Title: Gallus gallus TLN2 (Uncharacterized protein)

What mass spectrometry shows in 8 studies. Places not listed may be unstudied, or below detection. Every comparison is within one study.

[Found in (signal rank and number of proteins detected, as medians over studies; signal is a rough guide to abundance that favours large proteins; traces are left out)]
- midbrain  no. 830 of 5800 (1 study)
- brain  no. 980 of 6300 (1 study)
- breast muscle  no. 560 of 1300 (1 study)
- liver  no. 1500 of 5300 (1 study)
- bursa of Fabricius (Gallus gallus with Reticuloendotheliosis virus)  no. 1600 of 5600 (1 study)
- chondrogenic micromass culture  no. 2100 of 5900 (1 study)

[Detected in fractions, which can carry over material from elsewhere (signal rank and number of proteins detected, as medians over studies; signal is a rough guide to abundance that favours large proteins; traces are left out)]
- pectoralis major muscle, sarcoplasmic reticulum  no. 360 of 1700 (1 study)

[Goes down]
- day 15 vs day 1 of chondrogenic culture [chondrogenic micromass cultures from chicken embryonic limb bud chondroprogenitor cells]: 2.1× (n=3)

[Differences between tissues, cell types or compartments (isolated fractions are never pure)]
- migrasomes (collagen) vs cell body [Gallus gallus embryo cells]: 2.2× higher (n=3)
- migrasomes (trypsin) vs cell body [Gallus gallus embryo cells]: 1.9× higher (n=2)